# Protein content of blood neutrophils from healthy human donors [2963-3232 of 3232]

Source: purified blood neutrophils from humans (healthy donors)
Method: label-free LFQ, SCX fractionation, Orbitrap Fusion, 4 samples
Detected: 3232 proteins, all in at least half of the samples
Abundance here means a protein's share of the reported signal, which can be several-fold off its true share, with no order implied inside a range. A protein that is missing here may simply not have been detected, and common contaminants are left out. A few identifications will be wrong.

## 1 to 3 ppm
ABAT 4-aminobutyrate aminotransferase, mitochondrial
ACP2 Lysosomal acid phosphatase
ADAM19 Disintegrin and metalloproteinase domain-containing protein 19
AFTPH Aftiphilin
ASH2L Set1/Ash2 histone methyltransferase complex subunit ASH2
ATG5 Autophagy protein 5
ATXN2L Ataxin-2-like protein
BAG1 BAG family molecular chaperone regulator 1
BAG5 BAG family molecular chaperone regulator 5
BCAS2 Pre-mRNA-splicing factor SPF27
BUD31 Protein BUD31 homolog
C2CD2L Phospholipid transfer protein C2CD2L
CARD6 Caspase recruitment domain-containing protein 6
CDK2 Cyclin-dependent kinase 2
CFAP20 Cilia- and flagella-associated protein 20
CGGBP1 CGG triplet repeat-binding protein 1
CNOT10 CCR4-NOT transcription complex subunit 10
COMMD7 COMM domain-containing protein 7
COQ5 2-methoxy-6-polyprenyl-1,4-benzoquinol methylase, mitochondrial
CRELD2 Protein disulfide isomerase CRELD2
CRNKL1 Crooked neck-like protein 1
CTDP1 RNA polymerase II subunit A C-terminal domain phosphatase
CTNNBL1 Beta-catenin-like protein 1
DIS3 Exosome complex exonuclease RRP44
DNMBP Dynamin-binding protein
DPEP2 Dipeptidase 2
EEFSEC Selenocysteine-specific elongation factor
EXOSC7 Exosome complex component RRP42
FCGRT IgG receptor FcRn large subunit p51
FLNB Filamin-B
GBP1 Guanylate-binding protein 1
GCC2 GRIP and coiled-coil domain-containing protein 2
GTF2F1 General transcription factor IIF subunit 1
HIBADH 3-hydroxyisobutyrate dehydrogenase, mitochondrial
ILKAP Integrin-linked kinase-associated serine/threonine phosphatase 2C
IMPACT Protein IMPACT
ITPA Inosine triphosphate pyrophosphatase
LETM1 Mitochondrial proton/calcium exchanger protein
LHPP Phospholysine phosphohistidine inorganic pyrophosphate phosphatase
LIN9 Protein lin-9 homolog
MCCC1 Methylcrotonoyl-CoA carboxylase subunit alpha, mitochondrial
METTL3 N(6)-adenosine-methyltransferase catalytic subunit METTL3
MFN2 Mitofusin-2
MSH2 DNA mismatch repair protein Msh2
NBN Nibrin
NCBP3 Nuclear cap-binding protein subunit 3
NCOR1 Nuclear receptor corepressor 1
NDUFB5 NADH dehydrogenase [ubiquinone] 1 beta subcomplex subunit 5, mitochondrial
NUBP1 Cytosolic Fe-S cluster assembly factor NUBP1
NUDCD2 NudC domain-containing protein 2
NUDT1 Oxidized purine nucleoside triphosphate hydrolase
P4HA1 Prolyl 4-hydroxylase subunit alpha-1
PARP14 Protein mono-ADP-ribosyltransferase PARP14
PHYKPL 5-phosphohydroxy-L-lysine phospho-lyase
PITRM1 Presequence protease, mitochondrial
PNPLA2 Patatin-like phospholipase domain-containing protein 2
POGLUT3 Protein O-glucosyltransferase 3
POLR2E DNA-directed RNA polymerases I, II, and III subunit RPABC1
PPP1R12B Protein phosphatase 1 regulatory subunit 12B
PRUNE1 Exopolyphosphatase PRUNE1
RBM17 Splicing factor 45
RGL2 Ral guanine nucleotide dissociation stimulator-like 2
SCAF4 SR-related and CTD-associated factor 4
SDE2 Splicing regulator SDE2
SEC24A Protein transport protein Sec24A
SEC24D Protein transport protein Sec24D
SELENOO Protein adenylyltransferase SelO, mitochondrial
SEPTIN11 Septin-11
SHKBP1 SH3KBP1-binding protein 1
SLC25A12 Electrogenic aspartate/glutamate antiporter SLC25A12, mitochondrial
SP2 Transcription factor Sp2
SPG11 Spatacsin
STX18 Syntaxin-18
TMEM14C Transmembrane protein 14C
TMEM165 Putative divalent cation/proton antiporter TMEM165
TMEM175 Endosomal/lysosomal proton channel TMEM175
TOR2A Torsin-2A
TRIM22 E3 ubiquitin-protein ligase TRIM22
TRIM4 E3 ubiquitin-protein ligase TRIM4
TRPV2 Transient receptor potential cation channel subfamily V member 2
TTC1 Tetratricopeptide repeat protein 1
TWF1 Twinfilin-1
TXNL4A Thioredoxin-like protein 4A
UBE2D1/UBE2D4 Ubiquitin-conjugating enzyme E2 D1
UBE2F NEDD8-conjugating enzyme UBE2F
UBE2H Ubiquitin-conjugating enzyme E2 H
UNC93B1 Protein unc-93 homolog B1
UPF2 Regulator of nonsense transcripts 2
VAMP5 Vesicle-associated membrane protein 5
WDR26 WD repeat-containing protein 26
WDR7 WD repeat-containing protein 7
WLS Protein wntless homolog
YIPF3 Protein YIPF3

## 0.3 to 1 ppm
AAAS Aladin
ABCE1 ATP-binding cassette sub-family E member 1
ABHD17B Alpha/beta hydrolase domain-containing protein 17B
ACAD8 Isobutyryl-CoA dehydrogenase, mitochondrial
ACSF3 Malonate--CoA ligase ACSF3, mitochondrial
ACSS1 Acetyl-coenzyme A synthetase 2-like, mitochondrial
AGO2 Protein argonaute-2
AGPAT1 1-acyl-sn-glycerol-3-phosphate acyltransferase alpha
AGT Angiotensinogen
AHNAK Neuroblast differentiation-associated protein AHNAK
AKAP10 A-kinase anchor protein 10, mitochondrial
AKTIP AKT-interacting protein
AMDHD2 N-acetylglucosamine-6-phosphate deacetylase
APPL2 DCC-interacting protein 13-beta
ARB2A Cotranscriptional regulator ARB2A
ARFGEF2 Brefeldin A-inhibited guanine nucleotide-exchange protein 2
ARMC10 Armadillo repeat-containing protein 10
ASNS Asparagine synthetase [glutamine-hydrolyzing]
BAZ1A Bromodomain adjacent to zinc finger domain protein 1A
BIRC2/BIRC3 Baculoviral IAP repeat-containing protein 2
BORCS8 BLOC-1-related complex subunit 8
BTD Biotinidase
CAPN2 Calpain-2 catalytic subunit
CDK14 Cyclin-dependent kinase 14
CEBPD CCAAT/enhancer-binding protein delta
CENPB Major centromere autoantigen B
CETN2 Centrin-2
CFB Complement factor B
CFDP1 Craniofacial development protein 1
CHD2 Chromodomain-helicase-DNA-binding protein 2
CHRAC1 Chromatin accessibility complex protein 1
CLASP1 CLIP-associating protein 1
CLEC4E C-type lectin domain family 4 member E
CLN6 Ceroid-lipofuscinosis neuronal protein 6
CLPP ATP-dependent Clp protease proteolytic subunit, mitochondrial
CNOT11 CCR4-NOT transcription complex subunit 11
CNOT3 CCR4-NOT transcription complex subunit 3
CNOT7 CCR4-NOT transcription complex subunit 7
CRTC2 CREB-regulated transcription coactivator 2
CSNK1G2/CSNK1G3 Casein kinase I isoform gamma-2
CTR9 RNA polymerase-associated protein CTR9 homolog
DCAF11 DDB1- and CUL4-associated factor 11
DERPC Decreased expression in renal and prostate cancer protein
DFFA DNA fragmentation factor subunit alpha
DHODH Dihydroorotate dehydrogenase (quinone), mitochondrial
DMAP1 DNA methyltransferase 1-associated protein 1
DMXL1 DmX-like protein 1
DYNC1LI2 Cytoplasmic dynein 1 light intermediate chain 2
DYRK1A Dual specificity tyrosine-phosphorylation-regulated kinase 1A
EEPD1 Endonuclease/exonuclease/phosphatase family domain-containing protein 1
EMC2 ER membrane protein complex subunit 2
EPX Eosinophil peroxidase
EXOSC2 Exosome complex component RRP4
FAAH Fatty-acid amide hydrolase 1
FAF2 FAS-associated factor 2
FAM120B Constitutive coactivator of peroxisome proliferator-activated receptor gamma
FAM151B Protein FAM151B
GAB2 GRB2-associated-binding protein 2
GAPT Protein GAPT
GBP5 Guanylate-binding protein 5
GK/GK3 Glycerol kinase
GOLGA5 Golgin subfamily A member 5
GOSR2 Golgi SNAP receptor complex member 2
GPR89B/GPR89A Golgi pH regulator B
GRAMD4 GRAM domain-containing protein 4
GSTZ1 Maleylacetoacetate isomerase
GTF2A1 Transcription initiation factor IIA subunit 1
GTF2I General transcription factor II-I
HAT1 Histone acetyltransferase type B catalytic subunit
HBG2 Hemoglobin subunit gamma-2
HDHD5 Haloacid dehalogenase-like hydrolase domain-containing 5
HIP1R Huntingtin-interacting protein 1-related protein
HMOX1 Heme oxygenase 1
HOMER3 Homer protein homolog 3
HRG Histidine-rich glycoprotein
HYI Putative hydroxypyruvate isomerase
IFIT1 Antiviral innate immune response effector IFIT1
IFNGR1 Interferon gamma receptor 1
IFT27 Intraflagellar transport protein 27 homolog
IL18R1 Interleukin-18 receptor 1
INPPL1 Phosphatidylinositol 3,4,5-trisphosphate 5-phosphatase 2
IRF9 Interferon regulatory factor 9
KGD4 Alpha-ketoglutarate dehydrogenase component 4
KHNYN Protein KHNYN
LARP1 La-related protein 1
LGALS3BP Galectin-3-binding protein
LPL Lipoprotein lipase
LYSMD2 LysM and putative peptidoglycan-binding domain-containing protein 2
METTL9 Protein-L-histidine N-pros-methyltransferase
MFSD9 Major facilitator superfamily domain-containing protein 9
MIER1 Mesoderm induction early response protein 1
MILR1 Allergin-1
MIOS GATOR2 complex protein MIOS
MMS19 MMS19 nucleotide excision repair protein homolog
MSL1 Male-specific lethal 1 homolog
MSL3 MSL complex subunit 3
MTM1 Myotubularin
MTMR1 Phosphatidylinositol-3-phosphate phosphatase MTMR1
NAA80 N-alpha-acetyltransferase 80
NCOA2 Nuclear receptor coactivator 2
NENF Neudesin
NHP2 H/ACA ribonucleoprotein complex subunit 2
NIPSNAP1 Protein NipSnap homolog 1
NOSIP Nitric oxide synthase-interacting protein
NR2C2 Nuclear receptor subfamily 2 group C member 2
NUDT19 Acyl-coenzyme A diphosphatase NUDT19
NUP188 Nucleoporin NUP188
NUP43 Nucleoporin Nup43
ORAI1 Calcium release-activated calcium channel protein 1
OTUD6B Deubiquitinase OTUD6B
PARP12 Protein mono-ADP-ribosyltransferase PARP12
PARP16 Protein mono-ADP-ribosyltransferase PARP16
PDE6D Retinal rod rhodopsin-sensitive cGMP 3',5'-cyclic phosphodiesterase subunit delta
PHF3 PHD finger protein 3
PICK1 PRKCA-binding protein
POLR2H DNA-directed RNA polymerases I, II, and III subunit RPABC3
POLR2J3/POLR2J2/POLR2J DNA-directed RNA polymerase II subunit RPB11-b2
PPCDC Phosphopantothenoylcysteine decarboxylase
PPP2R5C Serine/threonine-protein phosphatase 2A 56 kDa regulatory subunit gamma isoform
PPP6R2 Serine/threonine-protein phosphatase 6 regulatory subunit 2
PPT1 Palmitoyl-protein thioesterase 1
PSME4 Proteasome activator complex subunit 4
RABGEF1 Rab5 GDP/GTP exchange factor
RBBP7 Histone-binding protein RBBP7
RIT1 GTP-binding protein Rit1
RLIG1 RNA ligase 1
RNF114 E3 ubiquitin-protein ligase RNF114
SEC14L1 SEC14-like protein 1
SERPINB9 Serpin B9
SLC37A4 Glucose-6-phosphate exchanger SLC37A4
SLC38A10 Solute carrier family 38 member 10
SLC3A2 Amino acid transporter heavy chain SLC3A2
SLC4A1AP Kanadaptin
SLC4A2 Anion exchange protein 2
SMAD4 Mothers against decapentaplegic homolog 4
SMARCA4 SWI/SNF-related matrix-associated actin-dependent regulator of chromatin subfamily A member 4
SMC2 Structural maintenance of chromosomes protein 2
SRM Spermidine synthase
STARD3 StAR-related lipid transfer protein 3
STAT2 Signal transducer and activator of transcription 2
STK11IP Serine/threonine-protein kinase 11-interacting protein
TAB1 TGF-beta-activated kinase 1 and MAP3K7-binding protein 1
TM6SF1 Transmembrane 6 superfamily member 1
TM9SF4 Transmembrane 9 superfamily member 4
TMEM222 Transmembrane protein 222
TMF1 TATA element modulatory factor
TPD52 Tumor protein D52
TPMT Thiopurine S-methyltransferase
TRIM56 E3 ubiquitin-protein ligase TRIM56
TSFM Elongation factor Ts, mitochondrial
TXNRD2 Thioredoxin reductase 2, mitochondrial
UBE2O (E3-independent) E2 ubiquitin-conjugating enzyme
UIMC1 BRCA1-A complex subunit RAP80
ZDHHC18 Palmitoyltransferase ZDHHC18
ZFR Zinc finger RNA-binding protein
ZNF148 Zinc finger protein 148

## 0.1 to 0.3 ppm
AASDHPPT L-aminoadipate-semialdehyde dehydrogenase-phosphopantetheinyl transferase
BCCIP BRCA2 and CDKN1A-interacting protein
CCDC6 Coiled-coil domain-containing protein 6
CCDC69 Coiled-coil domain-containing protein 69
CDK13 Cyclin-dependent kinase 13
CDK9 Cyclin-dependent kinase 9
CHAMP1 Chromosome alignment-maintaining phosphoprotein 1
EIF2AK4 eIF-2-alpha kinase GCN2
EIF2B2 Translation initiation factor eIF2B subunit beta
ERICH1 Glutamate-rich protein 1
METTL26 Methyltransferase-like 26
MON1B Vacuolar fusion protein MON1 homolog B
MRPL12 Large ribosomal subunit protein bL12m
MSH3 DNA mismatch repair protein Msh3
POLB DNA polymerase beta
PRKD3 Serine/threonine-protein kinase D3
PTRH2 Peptidyl-tRNA hydrolase 2, mitochondrial
RABGGTB Geranylgeranyl transferase type-2 subunit beta
SMDT1 Essential MCU regulator, mitochondrial
VIRMA Protein virilizer homolog
VPS53 Vacuolar protein sorting-associated protein 53 homolog